Title: Uncharacterized protein (PF3D7_1470200) in Plasmodium falciparum [Q8IKD6]

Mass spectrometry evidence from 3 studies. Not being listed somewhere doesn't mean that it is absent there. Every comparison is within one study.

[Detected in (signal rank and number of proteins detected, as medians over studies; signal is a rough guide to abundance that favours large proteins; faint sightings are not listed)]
asexual blood stage (Plasmodium falciparum with Homo sapiens) — no. 1400 of 5900 (1 study)
gametocytes — no. 1900 of 4300 (1 study)
cultured cells — no. 2700 of 3900 (2 studies, 2500 to 2800)